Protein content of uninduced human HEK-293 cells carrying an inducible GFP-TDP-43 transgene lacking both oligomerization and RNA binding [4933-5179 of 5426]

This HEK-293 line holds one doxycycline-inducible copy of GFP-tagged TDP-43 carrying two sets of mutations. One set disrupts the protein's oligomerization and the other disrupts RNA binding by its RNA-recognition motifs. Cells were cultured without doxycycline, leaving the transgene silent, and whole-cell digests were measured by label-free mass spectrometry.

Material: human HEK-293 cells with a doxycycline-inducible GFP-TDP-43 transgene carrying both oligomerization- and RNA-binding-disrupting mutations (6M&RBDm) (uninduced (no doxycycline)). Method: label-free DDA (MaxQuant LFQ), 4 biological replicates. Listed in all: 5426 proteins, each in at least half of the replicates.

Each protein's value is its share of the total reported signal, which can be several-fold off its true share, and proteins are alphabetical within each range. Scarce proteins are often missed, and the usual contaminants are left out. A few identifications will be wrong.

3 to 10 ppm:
ABRAXAS1 (BRCA1-A complex subunit Abraxas 1) [Q6UWZ7]; ACSF3 (Malonate--CoA ligase ACSF3, mitochondrial) [Q4G176]; ADAM10 (Disintegrin and metalloproteinase domain-containing protein 10) [O14672]; ADAM17 (Disintegrin and metalloproteinase domain-containing protein 17) [P78536]; ADAM9 (Disintegrin and metalloproteinase domain-containing protein 9) [Q13443]; AGGF1 (Angiogenic factor with G patch and FHA domains 1) [Q8N302]; AHNAK2 (Protein AHNAK2) [Q8IVF2]; ALKBH2 (DNA oxidative demethylase ALKBH2) [Q6NS38]; ALKBH4 (Alpha-ketoglutarate-dependent dioxygenase alkB homolog 4) [Q9NXW9]; ALKBH8 (tRNA (carboxymethyluridine(34)-5-O)-methyltransferase ALKBH8) [Q96BT7]; AMD1 (S-adenosylmethionine decarboxylase proenzyme) [P17707]; ANAPC10 (Anaphase-promoting complex subunit 10) [Q9UM13]; ANKRD46 (Ankyrin repeat domain-containing protein 46) [Q86W74]; ANO10 (Anoctamin-10) [Q9NW15]; APC (Adenomatous polyposis coli protein) [P25054]; APPL2 (DCC-interacting protein 13-beta) [Q8NEU8]; ARFRP1 (ADP-ribosylation factor-related protein 1) [Q13795]; ARHGAP21 (Rho GTPase-activating protein 21) [Q5T5U3]; ARID3B (AT-rich interactive domain-containing protein 3B) [Q8IVW6]; ARL13B (ADP-ribosylation factor-like protein 13B) [Q3SXY8]; ARMC8 (Armadillo repeat-containing protein 8) [Q8IUR7]; ARMCX3 (Armadillo repeat-containing X-linked protein 3) [Q9UH62]; ARMH3 (Armadillo-like helical domain-containing protein 3) [Q5T2E6]; ARNT (Aryl hydrocarbon receptor nuclear translocator) [P27540]; ARSA (Arylsulfatase A) [P15289]; ASMTL (Probable bifunctional dTTP/UTP pyrophosphatase/methyltransferase protein) [O95671]; ATP6V0A2 (V-type proton ATPase 116 kDa subunit a 2) [Q9Y487].
ATP7A (Copper-transporting ATPase 1) [Q04656]; BARGIN/SH3BP1 (Bargin) [Q6ZT62]; BCL7A (B-cell CLL/lymphoma 7 protein family member A) [Q4VC05]; BDP1 (Transcription factor TFIIIB component B'' homolog) [A6H8Y1]; BLOC1S3 (Biogenesis of lysosome-related organelles complex 1 subunit 3) [Q6QNY0]; BLOC1S4 (Biogenesis of lysosome-related organelles complex 1 subunit 4) [Q9NUP1]; BRAF (Serine/threonine-protein kinase B-raf) [P15056]; BSDC1 (BSD domain-containing protein 1) [Q9NW68]; C15orf39 (Uncharacterized protein C15orf39) [Q6ZRI6]; C1D (Nuclear nucleic acid-binding protein C1D) [Q13901]; C1orf21 (Uncharacterized protein C1orf21) [Q9H246]; CAMK4 (Calcium/calmodulin-dependent protein kinase type IV) [Q16566]; CAMKK1 (Calcium/calmodulin-dependent protein kinase kinase 1) [Q8N5S9]; CCDC158 (Coiled-coil domain-containing protein 158) [Q5M9N0]; CCNH (Cyclin-H) [P51946]; CDCA7L (Cell division cycle-associated 7-like protein) [Q96GN5]; CDK13 (Cyclin-dependent kinase 13) [Q14004]; CDK17 (Cyclin-dependent kinase 17) [Q00537]; CEBPB (CCAAT/enhancer-binding protein beta) [P17676]; CENPQ (Centromere protein Q) [Q7L2Z9]; CEP44 (Centrosomal protein of 44 kDa) [Q9C0F1]; CHMP3 (Charged multivesicular body protein 3) [Q9Y3E7]; CLN5 (Bis(monoacylglycero)phosphate synthase CLN5) [O75503]; CLYBL (Citramalyl-CoA lyase, mitochondrial) [Q8N0X4]; CNNM4 (Metal transporter CNNM4) [Q6P4Q7]; CNPY4 (Protein canopy homolog 4) [Q8N129]; COLEC12 (Collectin-12) [Q5KU26].
CPEB4 (Cytoplasmic polyadenylation element-binding protein 4) [Q17RY0]; CPT1A (Carnitine O-palmitoyltransferase 1, liver isoform) [P50416]; CUL7 (Cullin-7) [Q14999]; CYTH1 (Cytohesin-1) [Q15438]; DAGLB (Diacylglycerol lipase-beta) [Q8NCG7]; DCAF11 (DDB1- and CUL4-associated factor 11) [Q8TEB1]; DCAF16 (DDB1- and CUL4-associated factor 16) [Q9NXF7]; DCTN6 (Dynactin subunit 6) [O00399]; DERPC (Decreased expression in renal and prostate cancer protein) [P0CG12]; DHRS3 (Short-chain dehydrogenase/reductase 3) [O75911]; DNA2 (DNA replication ATP-dependent helicase/nuclease DNA2) [P51530]; DNAJC12 (DnaJ homolog subfamily C member 12) [Q9UKB3]; DOCK1 (Dedicator of cytokinesis protein 1) [Q14185]; DPH6 (Diphthine--ammonia ligase) [Q7L8W6]; DPY19L1 (Protein C-mannosyl-transferase DPY19L1) [Q2PZI1]; DPY19L3 (Protein C-mannosyl-transferase DPY19L3) [Q6ZPD9]; DTL (Denticleless protein homolog) [Q9NZJ0]; E2F4 (Transcription factor E2F4) [Q16254]; EAF1/EAF2 (ELL-associated factor 1) [Q96JC9]; EBAG9 (Receptor-binding cancer antigen expressed on SiSo cells) [O00559]; EEF1AKMT1 (EEF1A lysine methyltransferase 1) [Q8WVE0]; ELOVL7 (Very long chain fatty acid elongase 7) [A1L3X0]; EME1 (Structure-specific endonuclease subunit EME1) [Q96AY2]; ENPP4 (Bis(5'-adenosyl)-triphosphatase ENPP4) [Q9Y6X5]; ERCC1 (DNA excision repair protein ERCC-1) [P07992]; EXTL2 (Exostosin-like 2) [Q9UBQ6]; EYA4 (Protein phosphatase EYA4) [O95677].
FBXO30 (F-box only protein 30) [Q8TB52]; FEM1B (Protein fem-1 homolog B) [Q9UK73]; FKBP9/FKBP9P1 (Peptidyl-prolyl cis-trans isomerase FKBP9) [O95302]; FKBPL (FK506-binding protein-like) [Q9UIM3]; FLCN (Folliculin) [Q8NFG4]; FRYL (Protein furry homolog-like) [O94915]; FSIP2 (Fibrous sheath-interacting protein 2) [Q5CZC0]; GDAP2 (Ganglioside-induced differentiation-associated protein 2) [Q9NXN4]; GFER (FAD-linked sulfhydryl oxidase ALR) [P55789]; GGNBP2 (Gametogenetin-binding protein 2) [Q9H3C7]; GID4 (Glucose-induced degradation protein 4 homolog) [Q8IVV7]; GNG7 (Guanine nucleotide-binding protein G(I)/G(S)/G(O) subunit gamma-7) [O60262]; GNPDA2 (Glucosamine-6-phosphate deaminase 2) [Q8TDQ7]; GPC4 (Glypican-4) [O75487]; GRN (Progranulin) [P28799]; GTF2E1 (General transcription factor IIE subunit 1) [P29083]; GTF2H5 (General transcription factor IIH subunit 5) [Q6ZYL4]; GTPBP6 (Putative GTP-binding protein 6) [O43824]; HIRA (Protein HIRA) [P54198]; HMOX1 (Heme oxygenase 1) [P09601]; HOXA5 (Homeobox protein Hox-A5) [P20719]; HOXD13 (Homeobox protein Hox-D13) [P35453]; HPCA/HPCAL1/NCALD (Neuron-specific calcium-binding protein hippocalcin) [P84074]; ICE2 (Little elongation complex subunit 2) [Q659A1]; INPP5A (Inositol polyphosphate-5-phosphatase A) [Q14642]; IP6K1 (Inositol hexakisphosphate kinase 1) [Q92551]; JUND (Transcription factor JunD) [P17535].
KCTD9 (BTB/POZ domain-containing protein KCTD9) [Q7L273]; KDM1B (Lysine-specific histone demethylase 2) [Q8NB78]; KLC3 (Kinesin light chain 3) [Q6P597]; LARP1B (La-related protein 1B) [Q659C4]; LCP1 (Plastin-2) [P13796]; LEF1 (Lymphoid enhancer-binding factor 1) [Q9UJU2]; LRCH1 (Leucine-rich repeat and calponin homology domain-containing protein 1) [Q9Y2L9]; LRRC20 (Leucine-rich repeat-containing protein 20) [Q8TCA0]; LYSMD2 (LysM and putative peptidoglycan-binding domain-containing protein 2) [Q8IV50]; MACO1 (Macoilin) [Q8N5G2]; MAP2K7 (Dual specificity mitogen-activated protein kinase kinase 7) [O14733]; MAP3K2 (Mitogen-activated protein kinase kinase kinase 2) [Q9Y2U5]; MBD1 (Methyl-CpG-binding domain protein 1) [Q9UIS9]; MCRS1 (Microspherule protein 1) [Q96EZ8]; MED26 (Mediator of RNA polymerase II transcription subunit 26) [O95402]; MFGE8 (Lactadherin) [Q08431]; MGAT5 (Alpha-1,6-mannosylglycoprotein 6-beta-N-acetylglucosaminyltransferase A) [Q09328]; MIGA1 (Mitoguardin 1) [Q8NAN2]; MKNK1 (MAP kinase-interacting serine/threonine-protein kinase 1) [Q9BUB5]; MMS22L (Protein MMS22-like) [Q6ZRQ5]; MSRA (Mitochondrial peptide methionine sulfoxide reductase) [Q9UJ68]; MTCL1 (Microtubule cross-linking factor 1) [Q9Y4B5]; MTX3 (Metaxin-3) [Q5HYI7]; MYO5B (Unconventional myosin-Vb) [Q9ULV0]; NAA30 (N-alpha-acetyltransferase 30) [Q147X3]; NCEH1 (Neutral cholesterol ester hydrolase 1) [Q6PIU2]; NCOA3 (Nuclear receptor coactivator 3) [Q9Y6Q9].
NDEL1 (Nuclear distribution protein nudE-like 1) [Q9GZM8]; NDUFA6 (NADH dehydrogenase [ubiquinone] 1 alpha subcomplex subunit 6) [P56556]; NEO1 (Neogenin) [Q92859]; NEURL4 (Neuralized-like protein 4) [Q96JN8]; NFIC (Nuclear factor 1 C-type) [P08651]; NFX1 (Transcriptional repressor NF-X1) [Q12986]; NMI (N-myc-interactor) [Q13287]; NT5C (5'(3')-deoxyribonucleotidase, cytosolic type) [Q8TCD5]; OSBPL6 (Oxysterol-binding protein-related protein 6) [Q9BZF3]; PAGR1 (PAXIP1-associated glutamate-rich protein 1) [Q9BTK6]; PARS2 (Probable proline--tRNA ligase, mitochondrial) [Q7L3T8]; PHF2 (Lysine-specific demethylase PHF2) [O75151]; PIGG (GPI ethanolamine phosphate transferase 2, catalytic subunit) [Q5H8A4]; POLG2 (DNA polymerase subunit gamma-2) [Q9UHN1]; POLR2M (DNA-directed RNA polymerase II subunit GRINL1A) [P0CAP2]; POMGNT1 (Protein O-linked-mannose beta-1,2-N-acetylglucosaminyltransferase 1) [Q8WZA1]; PPP1R3D (Protein phosphatase 1 regulatory subunit 3D) [O95685]; PTAR1 (Protein prenyltransferase alpha subunit repeat-containing protein 1) [Q7Z6K3]; PTPN14 (Tyrosine-protein phosphatase non-receptor type 14) [Q15678]; PTPRK (Receptor-type tyrosine-protein phosphatase kappa) [Q15262]; R3HCC1 (R3H and coiled-coil domain-containing protein 1) [Q9Y3T6]; RAB27A (Ras-related protein Rab-27A) [P51159]; RAB2B (Ras-related protein Rab-2B) [Q8WUD1]; RABGEF1 (Rab5 GDP/GTP exchange factor) [Q9UJ41]; RAC3 (Ras-related C3 botulinum toxin substrate 3) [P60763]; RADX (RPA-related protein RADX) [Q6NSI4]; RBM45 (RNA-binding protein 45) [Q8IUH3].
RBSN (Rabenosyn-5) [Q9H1K0]; RFXAP (Regulatory factor X-associated protein) [O00287]; RGPD5/RGPD8 (RANBP2-like and GRIP domain-containing protein 5/6) [Q99666]; RMC1 (Regulator of MON1-CCZ1 complex) [Q96DM3]; RNF14 (E3 ubiquitin-protein ligase RNF14) [Q9UBS8]; RRAS2 (Ras-related protein R-Ras2) [P62070]; RTL8A/RTL8C/RTL8B (Retrotransposon Gag-like protein 8A) [Q9BWD3]; SCFD2 (Sec1 family domain-containing protein 2) [Q8WU76]; SDC4 (Syndecan-4) [P31431]; SELENON (Selenoprotein N) [Q9NZV5]; SELENOS (Selenoprotein S) [Q9BQE4]; SGO1 (Shugoshin 1) [Q5FBB7]; SKI (Ski oncogene) [P12755]; SLC25A21 (Mitochondrial 2-oxodicarboxylate carrier) [Q9BQT8]; SLC44A1 (Choline transporter-like protein 1) [Q8WWI5]; SLC4A7 (Sodium bicarbonate cotransporter 3) [Q9Y6M7]; SLC7A2 (Cationic amino acid transporter 2) [P52569]; SMARCAL1 (SWI/SNF-related matrix-associated actin-dependent regulator of chromatin subfamily A-like protein 1) [Q9NZC9]; SMCR8 (Guanine nucleotide exchange protein SMCR8) [Q8TEV9]; SNAPC1 (snRNA-activating protein complex subunit 1) [Q16533]; SNIP1 (Smad nuclear-interacting protein 1) [Q8TAD8]; SNX11 (Sorting nexin-11) [Q9Y5W9]; SP2 (Transcription factor Sp2) [Q02086]; SPRYD4 (SPRY domain-containing protein 4) [Q8WW59]; SS18L2 (SS18-like protein 2) [Q9UHA2]; STIM2 (Stromal interaction molecule 2) [Q9P246]; STK38 (Serine/threonine-protein kinase 38) [Q15208].
STMN3 (Stathmin-3) [Q9NZ72]; SVBP (Small vasohibin-binding protein) [Q8N300]; SYP (Synaptophysin) [P08247]; SZRD1 (SUZ RNA-binding domain-containing) [Q7Z422]; TAF5 (Transcription initiation factor TFIID subunit 5) [Q15542]; TANGO6 (Transport and Golgi organization protein 6 homolog) [Q9C0B7]; TASOR2 (Protein TASOR 2) [Q5VWN6]; TBC1D22A (TBC1 domain family member 22A) [Q8WUA7]; TEX2 (Testis-expressed protein 2) [Q8IWB9]; TFPT (TCF3 fusion partner) [P0C1Z6]; TMEM70 (Transmembrane protein 70, mitochondrial) [Q9BUB7]; TOR3A (Torsin-3A) [Q9H497]; TP53I3 (Quinone oxidoreductase PIG3) [Q53FA7]; TRAM1 (Translocating chain-associated membrane protein 1) [Q15629]; TRMT11 (tRNA (guanine(10)-N(2))-methyltransferase TRMT11) [Q7Z4G4]; TSHZ3 (Teashirt homolog 3) [Q63HK5]; TTC28 (Tetratricopeptide repeat protein 28) [Q96AY4]; TTI2 (TELO2-interacting protein 2) [Q6NXR4]; UBAC2 (Ubiquitin-associated domain-containing protein 2) [Q8NBM4]; UBE2A (Ubiquitin-conjugating enzyme E2 A) [P49459]; UBE2J2 (Ubiquitin-conjugating enzyme E2 J2) [Q8N2K1]; UBN2 (Ubinuclein-2) [Q6ZU65]; UBP1 (Upstream-binding protein 1) [Q9NZI7]; UBXN8 (UBX domain-containing protein 8) [O00124]; ULBP2/RAET1L/RAET1G (UL16-binding protein 2) [Q9BZM5]; USP32 (Ubiquitin carboxyl-terminal hydrolase 32) [Q8NFA0]; USP54 (Ubiquitin carboxyl-terminal hydrolase 54) [Q70EL1].
VPS37A (Vacuolar protein sorting-associated protein 37A) [Q8NEZ2]; VRK3 (Serine/threonine-protein kinase VRK3) [Q8IV63]; WDR45 (WD repeat domain phosphoinositide-interacting protein 4) [Q9Y484]; WDR73 (Integrator complex assembly factor WDR73) [Q6P4I2]; YAE1 (Protein YAE1 homolog) [Q9NRH1]; ZBTB2 (Zinc finger and BTB domain-containing protein 2) [Q8N680]; ZBTB21 (Zinc finger and BTB domain-containing protein 21) [Q9ULJ3]; ZBTB9 (Zinc finger and BTB domain-containing protein 9) [Q96C00]; ZKSCAN8 (Zinc finger protein with KRAB and SCAN domains 8) [Q15776]; ZMYM1 (Zinc finger MYM-type protein 1) [Q5SVZ6]; ZNF217 (Zinc finger protein 217) [O75362]; ZNF615 (Zinc finger protein 615) [Q8N8J6]; ZNRF2 (E3 ubiquitin-protein ligase ZNRF2) [Q8NHG8]; ZSWIM8 (Zinc finger SWIM domain-containing protein 8) [A7E2V4]; ZZZ3 (ZZ-type zinc finger-containing protein 3) [Q8IYH5].

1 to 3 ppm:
ATL3 (Atlastin-3) [Q6DD88]; CFAP97 (Cilia- and flagella-associated protein 97) [Q9P2B7]; EFCAB14 (EF-hand calcium-binding domain-containing protein 14) [O75071]; ERAP1 (Endoplasmic reticulum aminopeptidase 1) [Q9NZ08]; FUCA2 (Plasma alpha-L-fucosidase) [Q9BTY2]; ING4 (Inhibitor of growth protein 4) [Q9UNL4]; MRTFB (Myocardin-related transcription factor B) [Q9ULH7]; NGLY1 (Peptide-N(4)-(N-acetyl-beta-glucosaminyl)asparagine amidase) [Q96IV0]; PLEKHA3 (Pleckstrin homology domain-containing family A member 3) [Q9HB20]; PUS3 (tRNA pseudouridine(38/39) synthase) [Q9BZE2]; SINHCAF (SIN3-HDAC complex-associated factor) [Q9NP50]; SMAP2 (Stromal membrane-associated protein 2) [Q8WU79]; THAP12 (52 kDa repressor of the inhibitor of the protein kinase) [O43422]; TSR3 (18S rRNA aminocarboxypropyltransferase) [Q9UJK0]; VMA22 (Vacuolar ATPase assembly protein VMA22) [Q96NT0]; YY1AP1/GON4L (YY1-associated protein 1) [Q9H869].